# UL88 (Protein UL88) in Human cytomegalovirus [F5H9F9]

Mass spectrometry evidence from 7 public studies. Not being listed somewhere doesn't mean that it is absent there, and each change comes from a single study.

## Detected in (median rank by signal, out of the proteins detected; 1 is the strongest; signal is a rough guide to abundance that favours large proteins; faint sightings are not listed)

* HFFF2 cells (Homo sapiens with Human betaherpesvirus 5) — no. 1500 of 6800 (1 study)
* HFFF-TERT fibroblasts (Homo sapiens with Human betaherpesvirus 5) — no. 2100 of 7800 (1 study)
* fibroblasts (Homo sapiens with human cytomegalovirus) — no. 2100 of 6600 (1 study)

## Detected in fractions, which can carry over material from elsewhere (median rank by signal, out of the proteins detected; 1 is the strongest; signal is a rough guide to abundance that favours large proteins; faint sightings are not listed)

* virions (Human betaherpesvirus 5 with Homo sapiens) — no. 32 of 2300 (2 studies, 30 to 33)
* fibroblasts, virions (human cytomegalovirus with Homo sapiens) — no. 16 of 400 (1 study)

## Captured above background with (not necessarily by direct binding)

* lncRNA RAP-MS pull-downs from human foreskin fibroblasts lytically infected with HCMV Toledo | RNA1.2 sense probe vs antisense probe | quantified only in RNA1.2 sense (n=2)